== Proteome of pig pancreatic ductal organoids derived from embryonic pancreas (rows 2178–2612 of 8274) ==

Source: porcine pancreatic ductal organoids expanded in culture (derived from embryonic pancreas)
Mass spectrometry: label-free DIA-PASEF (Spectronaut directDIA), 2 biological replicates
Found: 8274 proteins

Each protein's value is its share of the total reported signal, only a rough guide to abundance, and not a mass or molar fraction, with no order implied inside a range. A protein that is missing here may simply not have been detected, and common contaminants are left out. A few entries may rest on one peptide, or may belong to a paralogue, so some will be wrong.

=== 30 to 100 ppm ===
ABCB10 ATP binding cassette subfamily B member 10 [A0A8D0U5I8]
ABCB7 Iron-sulfur clusters transporter ABCB7, mitochondrial [A0A4X1VW96]
ABCF3 ATP binding cassette subfamily F member 3 [I3LB03]
ABHD6 Abhydrolase domain containing 6, acylglycerol lipase [A0A287A2V4]
ABR Active breakpoint cluster region-related protein [A0A8D1DPF2]
ACSF3 Acyl-CoA synthetase family member 3 [A0A286ZYB0]
ADAR Adenosine deaminase RNA specific [A0A5G2QXI1]
ADCY3 Adenylate cyclase 3 [F1SDL2]
ADD3 Adducin 3 [A0A4X1TEQ8]
ADPGK ADP-dependent glucokinase [A0A0B8RT97]
ADRM1 Adhesion regulating molecule 1 [A0A8D1DJ93]
AGL Glycogen debranching enzyme [A0A4X1TV38]
AHR Aryl hydrocarbon receptor [I3LF82]
AK1 Adenylate kinase isoenzyme 1 [P00571]
AKR1C1 NADP-dependent oxidoreductase domain-containing protein [A0A8D0NUK4]
ANKFY1 Ankyrin repeat and FYVE domain containing 1 [A0A8D1K9Y6]
AP2A2 Adaptor related protein complex 2 subunit alpha 2 [A0A5G2R890]
ARFGAP2 ADP-ribosylation factor GTPase-activating protein 2 [A0A5K1U8N6]
ARMC1 Armadillo repeat-containing protein 1 [F1RTB0]
ARPIN Arpin [A0A8D0N7T5]
ARSA Arylsulfatase A [A0A5G2QXG4]
ASCC2 Activating signal cointegrator 1 complex subunit 2 [A0A8D0LPM3]
ATF1 Activating transcription factor 1 [A0A4X1WCC3]
ATP6AP1 ATPase H+ transporting accessory protein 1 [A0A4X1T765]
ATP6AP2 Renin receptor [A0A5G2QAJ2]
ATP6V0D2 V-type proton ATPase subunit [A0A4X1UE85]
ATP6V1D V-type proton ATPase subunit D [A0A8D1QK84]
ATP6V1H V-type proton ATPase subunit H [Q9TVC1]
ATXN10 Ataxin-10 [A0A5G2Q9Q8]
ATXN3 ubiquitinyl hydrolase 1 [A0A8D1VQ37]
B2M Beta-2-microglobulin [Q07717]
BCAS1 Breast carcinoma amplified sequence 1 [A0A8D1CEN3]
BCKDHB 3-methyl-2-oxobutanoate dehydrogenase (2-methylpropanoyl-transferring) [A0A4X1V4D8]
BCKDK Protein-serine/threonine kinase [A0A5G2QFT3]
BCL2L1 Bcl-2-like protein 1 [O77737]
BCL7C BAF chromatin remodeling complex subunit BCL7C [A0A8D1JDC8]
BDH2 Dehydrogenase/reductase SDR family member 6 [I3LHC8]
BICD2 BICD cargo adaptor 2 [A0A287AJT8]
BMS1 BMS1 ribosome biosis factor [A0A8D0PLQ9]
BPI Bactericidal permeability-increasing protein [A0A4X1TNT9]
BPNT2 Golgi-resident adenosine 3',5'-bisphosphate 3'-phosphatase [F1RT67]
CAB39L Calcium binding protein 39 like [A0A4X1SLB8]
CAMSAP3 Calmodulin regulated spectrin associated protein family member 3 [A0A4X1VPA0]
CARM1 Histone-arginine methyltransferase CARM1 [A0A8D0W7N1]
CASP1 Caspase-1 [Q9N2I1]
CASP8 Caspase 8 [A0A4X1V6R2]
CCDC39 Coiled-coil domain-containing protein 39 [F1SGC2]
CCDC90B Coiled-coil domain containing 90B [A0A8D1I261]
CDC42EP1 CDC42 effector protein 1 [A0A480P3R5]
CDCP1 CUB domain containing protein 1 [A0A5G2QYP7]
CDK9 Cyclin dependent kinase 9 [A0A8D0S7L1]
CEBPD CCAAT/enhancer-binding protein [A0A287B3B3]
CENPC Centromere protein C [A0A4X1THD3]
CERT1 Ceramide transfer protein [A0A4X1STX1]
CGNL1 Cingulin like 1 [A0A286ZRZ8]
CHCHD6 Coiled-coil-helix-coiled-coil-helix domain containing 6 [A0A286ZX90]
CHERP Calcium homeostasis endoplasmic reticulum protein [A0A287AC15]
CHMP6 Charged multivesicular body protein 6 [A0A4X1UBE5]
CHMP7 Charged multivesicular body protein 7 [A0A4X1VAF0]
CLASP1 Cytoplasmic linker associated protein 1 [A0A8D1G4J1]
CLIP2 CAP-Gly domain containing linker protein 2 [A0A8D0X6A3]
CLPX Caseinolytic mitochondrial matrix peptidase chaperone subunit [A0A8D0R900]
CMAS N-acylneuraminate cytidylyltransferase [A0A287BS35]
CNBP CCHC-type zinc finger nucleic acid binding protein [A0A4X1TXS6]
CNOT3 CCR4-NOT transcription complex subunit 3 [A0A287AE28]
CNP 2',3'-cyclic-nucleotide 3'-phosphodiesterase [A0A287A9L8]
COASY Bifunctional coenzyme A synthase [Q8MIR4]
CORO7 Coronin [F1RK53]
CPSF1 Cleavage and polyadenylation specific factor 1 [A0A8D1S2X4]
CPSF4 Cleavage and polyadenylation specificity factor subunit 4 [A0A5G2RLU2]
CRIP2 Cysteine-rich protein 2 [A0A8D1EN00]
CROT Carnitine O-octanoyltransferase [A0A287B7Y5]
CRYBG2 Crystallin beta-gamma domain containing 2 [A0A8D0IHB0]
CRYL1 Lambda-crystallin homolog [Q8SQ26]
CRYZ Quinone oxidoreductase [Q0MVN8]
CSNK1A1 Casein kinase I isoform alpha [O19175]
CTBP1 C-terminal binding protein 1 [A0A4X1T213]
CTPS2 CTP synthase [A0A480TY64]
CTSA Carboxypeptidase [A0A480LAY6]
CTSL Procathepsin L [Q28944]
CUL1 Cullin 1 [A0A286ZMM6]
CUL2 Cullin 2 [A0A8D0JFS0]
CUL4B Cullin 4B [F1RUC1]
CUL5 Cullin-5 [A0A8D0JSD3]
CYP2S1 Cytochrome P450 [M3VK37]
D2HGDH D-2-hydroxyglutarate dehydrogenase, mitochondrial [A0A8D0W726]
DAP Death associated protein [A0A286ZQE9]
DBT Dihydrolipoamide acetyltransferase component of pyruvate dehydrogenase complex [A0A5G2QFH7]
DCAF13 DDB1- and CUL4-associated factor 13 [F1S1E1]
DCAF5 DDB1 and CUL4 associated factor 5 [A0A287BI06]
DCAF7 DDB1 and CUL4 associated factor 7 [A0A8D0HPV2]
DCAF8 DDB1 and CUL4 associated factor 8 [A0A287ACI8]
DCTN4 Dynactin subunit 4 [A0A4X1TB62]
DCXR L-xylulose reductase [A0A286ZQ44]
DDAH1 dimethylargininase [A0A4X1UAI2]
DDX47 ATP-dependent RNA helicase [A0A287A7H6]
DDX54 RNA helicase [A0A287BH58]
DENND4C DENN domain containing 4C [A0A8D1R706]
DLGAP4 DLG associated protein 4 [A0A8D0K7M7]
DNAJC10 DnaJ homolog subfamily C member 10 [A0A8D1GCI9]
DNAJC3 DnaJ homolog subfamily C member 3 [I3LBK9]
DNAJC5 DnaJ homolog subfamily C member 5 [A0A287B9A0]
DOCK1 Dedicator of cytokinesis protein 1 [K9IVS2]
DOCK9 Dedicator of cytokinesis 9 [A0A4X1UUE9]
DPY30 Dpy-30 histone methyltransferase complex regulatory subunit [A0A4X1TBX1]
DRAP1 DR1 associated protein 1 [F1RU28]
DSC2 Desmocollin 2 [A0A287A191]
DUS3L tRNA-dihydrouridine(47) synthase [A0A4X1VRQ7]
DUSP19 Nucleoporin NUP35 [A0A4X1SRT5]
EHD2 EH domain containing 2 [I3LD72]
EI24 EI24 autophagy associated transmembrane protein [A0A4X1VJ06]
EIF1 Eukaryotic translation initiation factor 1 [A0A4X1U8Q2]
EIF2B1 Translation initiation factor eIF-2B subunit alpha [A0A286ZJA8]
EIF2B4 Translation initiation factor eIF-2B subunit delta [A0A287AKW8]
ELOA Elongin-A [I3LRU2]
EMC4 ER membrane protein complex subunit 4 [A0A286ZIA2]
ENO2 phosphopyruvate hydratase [I3LCN1]
ENSA Alpha-endosulfine [P68211]
EPB41L5 Band 4.1-like protein 5 [A0A8D1EGT4]
EPHB3 Ephrin type-B receptor 3 [A0A8D0S116]
EPN1 Epsin 1 [A0A8D1LQ33]
EPS15L1 Epidermal growth factor receptor pathway substrate 15 like 1 [A0A8D2BXA4]
EPS8 Epidermal growth factor receptor pathway substrate 8 [A0A287BJX5]
ERGIC3 Endoplasmic reticulum-Golgi intermediate compartment protein [A0A287ACP4]
ERLEC1 Endoplasmic reticulum lectin [A0A5G2R4W4]
EXOSC10 Exosome component 10 [A0A8W4FD47]
EXOSC3 Ribosomal RNA-processing protein 40 [F1ST67]
EXOSC9 Exosome complex component RRP45 [A0A4X1V9E3]
FAH Fumarylacetoacetase [A0A5G2QPJ7]
FAM114A2 Family with sequence similarity 114 member A2 [A0A8D1E328]
FAM120B Family with sequence similarity 120B [A0A8D1DRZ2]
FCGRT IgG receptor FcRn large subunit p51 [A0A4X1VYT4]
FDX1 Adrenodoxin, mitochondrial [P00258]
FDXR NADPH:adrenodoxin oxidoreductase, mitochondrial [A0A287ASY8]
FHOD1 Formin homology 2 domain containing 1 [A0A8W4F971]
FIBP Acidic fibroblast growth factor intracellular-binding protein [A0A8D1N8G3]
FKBP2 peptidylprolyl isomerase [A0A8D1UYF8]
FLOT1 Flotillin-1 [Q767L6]
FNTA Protein farnesyltransferase/geranylgeranyltransferase type-1 subunit alpha [A0A287AJ97]
FXYD3 FXYD domain-containing ion transport regulator 3 [O97797]
GAA Lysosomal alpha-glucosidase [F1RZ82]
GALK2 Galactokinase 2 [A0A8D1L4I7]
GBF1 Golgi brefeldin A resistant guanine nucleotide exchange factor 1 [A0A8D0VM92]
GCDH Glutaryl-CoA dehydrogenase, mitochondrial [P81140]
GGA1 Golgi associated, gamma adaptin ear containing, ARF binding protein 1 [A0A8W4FIG9]
GGA2 Golgi associated, gamma adaptin ear containing, ARF binding protein 2 [A0A5G2QBR5]
GLA Alpha-galactosidase [A0A287B636]
GLYR1 Cytokine-like nuclear factor N-PAC [A0A287A4T8]
GMDS GDP-mannose 4,6-dehydratase [A0A4X1SRH9]
GNA13 G protein subunit alpha 13 [A0A287A853]
GNAI1 Guanine nucleotide-binding protein G(i) subunit alpha-1 [A0A480UI36]
GOLGA2 Golgin A2 [A0A8D1GKE7]
GOLGA5 Golgin subfamily A member 5 [A0A4X1SL36]
GOLGA7 Golgin subfamily A member 7 [A0A4X1U513]
GPHN Gephyrin [A0A287AFJ9]
GPRC5A G protein-coupled receptor class C group 5 member A [A0A287BNF5]
GPRC5C G protein-coupled receptor class C group 5 member C [A0A287BM30]
GSK3B Glycogen synthase kinase-3 beta [I6YP72]
GSTK1 DSBA-like thioredoxin domain-containing protein [A0A8D0MT06]
GUK1 Guanylate kinase [P31006]
GYS1 Glycogen [starch] synthase [F1RIP1]
HACD2 Very-long-chain (3R)-3-hydroxyacyl-CoA dehydratase [A0A287AAP2]
HAGH Hydroxyacylglutathione hydrolase, mitochondrial [A0A5G2QP05]
HDAC2 Histone deacetylase [A0A4X1V7Y5]
HDHD5 Haloacid dehalogenase like hydrolase domain containing 5 [A0A8D1LKV1]
HECTD1 E3 ubiquitin-protein ligase [A0A4X1T1L2]
HGH1 Protein HGH1 homolog [A0A4X1URW9]
HGS Hepatocyte growth factor-regulated tyrosine kinase substrate [A0A8D1BQQ4]
HIBCH 3-hydroxyisobutyryl-CoA hydrolase [A0A287BBF3]
HMGCL hydroxymethylglutaryl-CoA lyase [I3LIL5]
HMGN5 High mobility group nucleosome-binding domain-containing protein 5 [A0A287A617]
HOOK3 Hook microtubule tethering protein 3 [A0A287AUQ4]
HSBP1 Heat shock factor-binding protein 1 [A0A287BMT8]
IGFBP2 Insulin-like growth factor-binding protein 2 [P24853]
ISOC2 Isochorismatase domain-containing protein 2 [A0A5G2QW66]
KHNYN KH and NYN domain containing [A0A8D0IKH8]
KIAA0319L KIAA0319 like [M3TYA5]
KIAA1217 KIAA1217 ortholog [A0A8D1GCU2]
KIAA2013 KIAA2013 [F1RF78]
KIF13B Kinesin family member 13B [A0A8W4F9K2]
KIF1C Kinesin family member 1C [A0A8D0R9T2]
KIF2A Kinesin-like protein [I3LI06]
KLC2 Kinesin light chain 2 [A0A287A561]
KNOP1 Lysine rich nucleolar protein 1 [A0A287A4T7]
KPNA5 Importin subunit alpha [A0A8W4FP85]
LAMC1 Laminin subunit gamma-1 [A0A4X1TYI6]
LAMTOR2 Late endosomal/lysosomal adaptor, MAPK and MTOR activator 2 [A0A8D1IG18]
LARP7 La-related protein 7 [A0A4X1V1I8]
LMF2 Lipase maturation factor [A0A287BK80]
LPCAT3 Lysophospholipid acyltransferase 5 [A0A4X1V0I6]
LRCH4 Leucine rich repeats and calponin homology domain containing 4 [A0A4X1UE50]
LRIG1 Leucine rich repeats and immunoglobulin like domains 1 [F1SFR8]
LRP5 Low-density lipoprotein receptor-related protein [F1RVQ4]
LRRC1 Leucine rich repeat containing 1 [A0A4X1UIR5]
LRRFIP2 Leucine-rich repeat flightless-interacting protein 2 [A0A287BC27]
LSM12 LSM12 homolog [A0A8W4FFA0]
LSM14A LSM14A mRNA processing body assembly factor [A0A8D0VWA3]
LVRN Aminopeptidase [A0A8D0S272]
M6PR Mannose-6-phosphate receptor, cation dependent [F1SLX0]
MACROD1 Macro domain-containing protein [A0A8D0V2G2]
MAK16 Protein MAK16 homolog [A0A287AVJ1]
MAN2A1 Alpha-mannosidase [A0A5G2RDR7]
MAP2K2 Dual specificity mitogen-activated protein kinase kinase 2 [A0A4X1VTZ6]
MAP2K4 mitogen-activated protein kinase kinase [A0A4X1SNA9]
MAP2K6 mitogen-activated protein kinase kinase [A0A4X1SNE3]
MAP4K4 non-specific serine/threonine protein kinase [A0A4X1W3N0]
MARK2 non-specific serine/threonine protein kinase [A0A8D0P9I4]
MARK3 non-specific serine/threonine protein kinase [A0A8D1D1Q2]
MCCC1 Methylcrotonyl-CoA carboxylase subunit 1 [I3LMN2]
MCCC2 methylcrotonoyl-CoA carboxylase [A0A0B8S051]
MIA2 CTAGE family member 5 isoform X2 [A0A287A6D5]
MPP7 MAGUK p55 subfamily member 7 [A0A287AR23]
MRM1 rRNA methyltransferase 1, mitochondrial [A0A8D1G2R7]
MRPL15 Large ribosomal subunit protein uL15m [A0A8D0HMG9]
MRPL24 Large ribosomal subunit protein uL24m [A0A4X1VXN9]
MRPL37 Large ribosomal subunit protein mL37 [A0A287BIV6]
MRPL39 Mitochondrial ribosomal protein L39 [A0A287BI43]
MRPL41 Mitochondrial ribosomal protein L41 [A0A8D1F1K9]
MRPL46 Large ribosomal subunit protein mL46 [A0A8D0N663]
MRPS34 Mitochondrial ribosomal protein S34 [A0A287AVS9]
MRPS35 Mitochondrial ribosomal protein S35 [A0A287AJK6]
MRPS6 Small ribosomal subunit protein bS6m [A0A5G2RAK4]
MRPS7 Small ribosomal subunit protein uS7m [A0A286ZJ25]
MSMO1 Methylsterol monooxygenase 1 [Q6UGB2]
MTARC1 Mitochondrial amidoxime reducing component 1 [A0A8D1DJM5]
MVB12A Multivesicular body subunit 12A [A0A8D0MPJ2]
MYCBP Ras-related GTP-binding protein [A0A8D0HY10]
MYCBP2 RCR-type E3 ubiquitin transferase [A0A287AXI4]
MYO5A Myosin VA [A0A4X1T7R2]
NAA25 N-alpha-acetyltransferase 25, NatB auxiliary subunit [A0A286ZT74]
NCAPD2 Condensin complex subunit 1 [A0A4X1UW26]
NCAPD3 Condensin-2 complex subunit D3 [A0A4X1VBM9]
NCAPG Non-SMC condensin I complex subunit G [A0A8D0LZ17]
NCEH1 Neutral cholesterol ester hydrolase 1 [A0A287A310]
NDRG3 Protein NDRG3 [A0A8D2BV80]
NDUFA12 NADH dehydrogenase [ubiquinone] 1 alpha subcomplex subunit 12 [A0A5G2QB28]
NDUFA6 NADH dehydrogenase [ubiquinone] 1 alpha subcomplex subunit 6 [F1SJP6]
NDUFA7 NADH dehydrogenase [ubiquinone] 1 alpha subcomplex subunit 7 [A0A4X1VLA2]
NDUFS6 NADH dehydrogenase [ubiquinone] iron-sulfur protein 6, mitochondrial [F1S031]
NECAP1 Adaptin ear-binding coat-associated protein 1 [A0A4X1TV81]
NEK7 NEK6-subfamily protein kinase [A0A8D1FEZ9]
NFIA Nuclear factor 1 [A0A8D1B8U3]
NFKB1 Nuclear factor NF-kappa-B p105 subunit [A7XNS1]
NFYC Nuclear transcription factor Y subunit gamma [A0A286ZIS8]
NGLY1 Peptide-N(4)-(N-acetyl-beta-glucosaminyl)asparagine amidase [F1RS44]
NIP7 60S ribosome subunit biogenesis protein NIP7 homolog [Q56P27]
NIPSNAP2 Nipsnap homolog 2 [A0A8D0UQL2]
NLE1 Notchless protein homolog 1 [I3LTI2]
NOL7 Nucleolar protein 7 [A0A286ZTF6]
NOP14 NOP14 nucleolar protein [A0A8D0MYE2]
NTPCR Nucleoside-triphosphatase, cancer-related [A0A8D0ZY78]
NUP160 Nucleoporin 160 [A0A8D1CR42]
NUP37 Nucleoporin 37 [A0A287BL76]
NUP43 Nucleoporin 43 [A0A287BM32]
NUP50 Nucleoporin 50 [A0A287BFB9]
NUP58 Nucleoporin 58 [A0A287AFZ0]
OGFOD2 2-oxoglutarate and iron dependent oxygenase domain containing 2 [A0A4X1UC01]
OGFR Opioid growth factor receptor [A0A8D0YTK0]
OSGEP N(6)-L-threonylcarbamoyladenine synthase [F1S8H4]
PALMD Palmdelphin [Q2MJV9]
PARL Presenilin-associated rhomboid-like protein, mitochondrial [A0A8D1P3H2]
PBRM1 Polybromo 1 [A0A8D1H9R5]
PC Pyruvate carboxylase [A0A8W4F6F0]
PCMTD1 Protein-L-isoaspartate O-methyltransferase domain-containing protein 1 [A0A4X1TH36]
PCYT1A choline-phosphate cytidylyltransferase [A0A8D0LPY5]
PDE12 Phosphodiesterase 12 [A0A4X1VM01]
PELP1 Proline, glutamate and leucine rich protein 1 [A0A5G2R420]
PES1 Pescadillo homolog [A0A8D0JQE9]
PEX14 Peroxisomal membrane protein PEX14 [A0A286ZLS4]
PFKM ATP-dependent 6-phosphofructokinase, muscle type [Q2HYU2]
PHLDB1 Pleckstrin homology like domain family B member 1 [I3LI25]
PIP4K2C Phosphatidylinositol 5-phosphate 4-kinase type-2 gamma [A0A8D1JPN7]
PLCB3 1-phosphatidylinositol 4,5-bisphosphate phosphodiesterase [F1RQ08]
PLCD3 Phosphoinositide phospholipase C [A0A8D1D3A7]
PLEKHA6 Pleckstrin homology domain containing A6 [A0A5G2RE29]
PLOD2 procollagen-lysine 5-dioxygenase [A0A8D0VID1]
PLRG1 Uncharacterized protein [A0A4X1SU04]
POLD1 DNA polymerase [A0A8D1A8W9]
POLDIP2 DNA polymerase delta interacting protein 2 [I3LMX3]
POLR1E RNA polymerase I subunit E [A0A4X1VCG1]
POLR2B DNA-directed RNA polymerase subunit beta [I3LGP4]
POLR2H DNA-directed RNA polymerases I, II, and III subunit RPABC3 [A0A4X1UHM0]
PPCS Phosphopantothenoylcysteine synthetase [F1SF93]
PPFIBP2 PPFIA binding protein 2 [A0A287BHI3]
PPP1CC Serine/threonine-protein phosphatase [A0A5G2Q7T5]
PPP2R1B Serine/threonine-protein phosphatase 2A 65 kDa regulatory subunit A beta isoform [P54613]
PREB Prolactin regulatory element-binding protein [F1SED4]
PRKAG1 5'-AMP-activated protein kinase subunit gamma-1 [Q09138]
PRMT3 Protein arginine methyltransferase 3 [I3LPU5]
PRPF3 U4/U6 small nuclear ribonucleoprotein Prp3 [B6DT14]
PRPF4B Serine/threonine-protein kinase PRP4 homolog [F1RWZ2]
PRR13 K Homology domain-containing protein [A0A8D1W302]
PRTFDC1 Phosphoribosyl transferase domain containing 1 [A0A5G2QF67]
PSMD10 Proteasome 26S subunit, non-ATPase 10 [A0A4X1W5E4]
PSMG2 Proteasome assembly chaperone 2 [A0A286ZXX4]
PTCD3 Small ribosomal subunit protein mS39 [A0A5G2QDI2]
PTK2 Focal adhesion kinase 1 [A0A8D1RSF8]
PTP4A2 Protein tyrosine phosphatase 4A2 [A0A4X1W0Q7]
PTPN1 Tyrosine-protein phosphatase non-receptor type [A0A8D0SH29]
PTPN23 Protein tyrosine phosphatase non-receptor type 23 [A0A287AFP0]
PTPRK protein-tyrosine-phosphatase [A0A287A519]
PUM3 Pumilio RNA binding family member 3 [A0A8D0Y8H7]
PURB Purine rich element binding protein B [A0A287A4H2]
PUS1 Pseudouridine synthase 1 [A0A8D0NHD1]
PXN Paxillin [A0A8D0M6V2]
PYM1 PYM homolog 1, exon junction complex associated factor [A0A287B9S4]
QSOX2 Sulfhydryl oxidase [A0A4X1SPH8]
RAB11FIP1 RAB11 family interacting protein 1 [A0A4X1VV82]
RAB27A Ras-related protein Rab-27A [Q4LE85]
RAB32 Ras-related protein Rab-32 [Q06AU5]
RAB35 RAB35, member RAS oncogene family [A0A8D0UTN9]
RAB9A RAB9A, member RAS onco family [F1SRI1]
RABGGTA Geranylgeranyl transferase type-2 subunit alpha [A5A779]
RABL6 RAB, member RAS onco family like 6 [A0A287A4C7]
RANBP6 RAN binding protein 6 [F1SMM3]
RAP1GDS1 Rap1 GTPase-GDP dissociation stimulator 1 [A0A4X1UFW4]
RAVER1 Ribonucleoprotein, PTB binding 1 [A0A8D0V2Q5]
RBM15 RNA binding motif protein 15 [F1S620]
RBM4 RNA binding motif protein 4 [A0A8W4FIS0]
RBM42 RNA-binding protein 42 [A0A8D0SKE5]
RCL1 RNA terminal phosphate cyclase like 1 [A0A4X1W7S2]
RCN3 Reticulocalbin 3 [A0A8D1X3N0]
RELA RELA proto-oncogene, NF-kB subunit [A0A8D0VX84]
RFC5 Replication factor C subunit 5 [A0A287AHU3]
RNASEH2A Ribonuclease [A0A8D0JVC3]
RNF114 E3 ubiquitin-protein ligase RNF114 [Q6J1I8]
RNF20 E3 ubiquitin protein ligase [A0A4X1VEK1]
RNMT mRNA cap guanine-N7 methyltransferase [A0A4X1VTN5]
ROCK1 Rho-associated protein kinase [A0A4X1VPV6]
RPAP1 RNA polymerase II associated protein 1 [A0A287AIU1]
RPAP2 RNA polymerase II subunit B1 CTD phosphatase RPAP2 homolog [A0A5G2R4N4]
RRP7A Ribosomal RNA processing 7 homolog A [A0A287BPJ2]
RTF1 RTF1 homolog, Paf1/RNA polymerase II complex component [I3LJZ5]
S100A13 S100 calcium binding protein A13 [A0A287BEK8]
SAP30BP SAP30 binding protein [A0A5G2QMM9]
SBF1 SET binding factor 1 [A0A287AUI1]
SCEL Sciellin [F1RP76]
SCYL2 SCY1 like pseudokinase 2 [A0A8D1U2Y2]
SEC16A Protein transport protein sec16 [A0A4X1SP83]
SEC24D SEC24 homolog D, COPII coat complex component [A0A4X1V2X3]
SELENOH Selenoprotein H [A0A287AF08]
SELENOT Selenoprotein T [A0A8D0WIA3]
SERPINB9 Serpin family B member 9 [A0A287BN92]
SETD7 Histone-lysine N-methyltransferase SETD7 [A0A287AIP9]
SFXN3 Sideroflexin-3 [A0A4X1U2T8]
SGPP2 Sphingosine-1-phosphate phosphatase 2 [A0A4X1U9Z1]
SGSH N-sulfoglucosamine sulfohydrolase [A0A4X1UIR2]
SH3GL2 SH3 domain containing GRB2 like 2, endophilin A1 [A0A8D0SB37]
SHPRH SNF2 histone linker PHD RING helicase [A0A286ZWA9]
SLC16A3 Solute carrier family 16 member 3 [A0A8D1UBP1]
SLC20A2 Phosphate transporter [I3L7K6]
SLC22A18 Solute carrier family 22 member 18 [A0A4X1U957]
SLC25A22 Mitochondrial glutamate carrier 1 [F1RYY8]
SLC44A1 Choline transporter-like protein [A0A8D0YAM6]
SLC7A5 Large neutral amino acids transporter small subunit 1 [K9IVK6]
SLMAP Sarcolemma associated protein [A0A4X1VLV0]
SLTM SAFB like transcription modulator [A0A4X1TQ74]
SMARCB1 SWI/SNF-related matrix-associated actin-dependent regulator of chromatin subfamily B member 1 [A0A4X1V165]
SMARCD2 SWI/SNF related, matrix associated, actin dependent regulator of chromatin, subfamily d, member 2 [A0A5G2RC75]
SMCHD1 Structural maintenance of chromosomes flexible hinge domain containing 1 [I3L5I4]
SMDT1 Essential MCU regulator, mitochondrial [A0A8D0IV17]
SMNDC1 Survival of motor neuron-related-splicing factor 30 [F1S5M7]
SNF8 Vacuolar-sorting protein SNF8 [A0A4X1UL97]
SNTB2 Syntrophin beta 2 [I3LDU9]
SNX20 Sorting nexin 20 [A0A8D0JCE3]
SNX4 Sorting nexin 4 [A0A4X1TNW8]
SPTBN2 Spectrin beta chain [A0A287B3A4]
SRA1 Steroid receptor RNA activator 1 [A0A8W4F9K1]
SRXN1 Sulfiredoxin [A0A4X1SMI5]
STAG2 Cohesin subunit SA [A0A4X1W1U2]
STK3 Serine/threonine-protein kinase 3 [A0A287AUI9]
STK4 Serine/threonine-protein kinase 4 [A0A4X1TXQ9]
STXBP3 Syntaxin binding protein 3 [F1S5Y5]
SUN1 Sad1 and UNC84 domain containing 1 [A0A8D1PZ32]
SURF1 SURF1-like protein [A0A287B4H7]
SWAP70 Switching B cell complex subunit SWAP70 [A0A4X1TW94]
SYMPK Symplekin scaffold protein [F1RM40]
SYNJ2BP Synaptojanin 2 binding protein [A0A8W4F8D5]
TANGO2 Transport and golgi organization 2 homolog [A0A5G2QMR1]
TAOK3 Serine/threonine-protein kinase TAO3 [A0A8D1SS74]
TARS2 threonine--tRNA ligase [A0A480WLU7]
TAX1BP3 Tax1 binding protein 3 [A0A8W4F670]
TBC1D15 TBC1 domain family member 15 [A0A8D2CI28]
TBCE Tubulin-specific chaperone E [A0A4X1UID9]
THOC2 THO complex subunit 2 [A0A287AC85]
THOC3 THO complex 3 [A0A8D0IPZ3]
TIMM10 Mitochondrial import inner membrane translocase subunit [A0A4X1VQG5]
TM9SF1 Transmembrane 9 superfamily member [F1SGN5]
TMBIM6 Bax inhibitor 1 [Q66RM2]
TMC6 Transmembrane channel-like protein [A0A287BDN0]
TMEM11 Transmembrane protein 11 [A0A4X1V666]
TMEM126A Transmembrane protein 126A [I3LJK4]
TMEM167A Protein kish [A0A4X1T6F5]
TMEM33 Transmembrane protein 33 [A0A286ZXJ3]
TMEM41B Transmembrane protein 41B [A0A286ZID7]
TMLHE Trimethyllysine dioxygenase, mitochondrial [A0A8D1NRB2]
TOM1 Target of myb1 membrane trafficking protein [A0A4X1TD42]
TOMM20 Mitochondrial import receptor subunit TOM20 homolog [A0A5G2QYI5]
TOMM5 Translocase of outer mitochondrial membrane 5 [A0A4X1V5I3]
TOR1AIP2 Torsin 1A interacting protein 2 [A0A8D0JLP2]
TP53BP1 Tumor protein p53 binding protein 1 [A0A0B8RZZ3]
TPRKB TP53RK binding protein [A0A5G2QUU9]
TRAPPC5 Trafficking protein particle complex subunit 5 [A0A4X1VNE1]
TRIP11 Thyroid hormone receptor interactor 11 [A0A287A2D7]
TRIQK Triple QxxK/R motif-containing protein [A0A4X1UA99]
TRIR Telomerase RNA component interacting RNase [A0A4X1U4Y3]
TUBA8 Tubulin alpha chain [A0A8D1RXR4]
TUT7 RNA uridylyltransferase [A0A8D0ID50]
TXNRD2 thioredoxin-disulfide reductase [A0A5G2RKP4]
UAP1 UDP-N-acetylglucosamine pyrophosphorylase 1 [A0A480KKH4]
UAP1L1 UDP-N-acetylglucosamine pyrophosphorylase 1 like 1 [A0A287AAG0]
UBE2Z Ubiquitin-conjugating enzyme E2 Z [A0A4X1UPZ7]
UBL4A Ubiquitin-like protein 4A [A0A8D1V581]
UBLCP1 Ubiquitin-like domain-containing CTD phosphatase 1 [A0A287BNL3]
UCHL1 Ubiquitin carboxyl-terminal hydrolase isozyme L1 [Q6SEG5]
UEVLD UEV and lactate/malate dehyrogenase domains [A0A4X1T881]
URM1 Ubiquitin-related modifier 1 [A0A4X1TY17]
USP13 Ubiquitin carboxyl-terminal hydrolase [A0A4X1UZS9]
USP40 Ubiquitin specific peptidase 40 [A0A4X1U527]
UTP14A UTP14A small subunit processome component [A0A8D1VHF4]
UTP3 UTP3 small subunit processome component [A0A4X1TAU9]
VPS26B VPS26, retromer complex component B [A0A287B6Z8]
VPS36 Vacuolar protein-sorting-associated protein 36 [A0A8D1DW19]
WBP2 WW domain binding protein 2 [A0A8D0VAL7]
WDR36 WD repeat domain 36 [A0A4X1TXE2]
WDR44 WD repeat-containing protein 44 [A0A4X1W552]
WDR73 WD repeat domain 73 [A0A4X1ULA1]
XPC XPC complex subunit, DNA damage recognition and repair factor [A0A287ABD7]
XPO7 Exportin 7 [A0A5G2R5X7]
YAP1 Transcriptional coactivator YAP1 [A0A480V9U5]
YTHDC1 YTH domain-containing family protein [A0A4X1TE09]
ZBTB8OS Protein archease [I3L7E1]
ZC3HC1 Zinc finger C3HC-type containing 1 [F1SMR6]
ZNF654 Zinc finger protein 654 [A0A0B8RS50]
ZPR1 ZPR1 zinc finger [A0A4X1T2A9]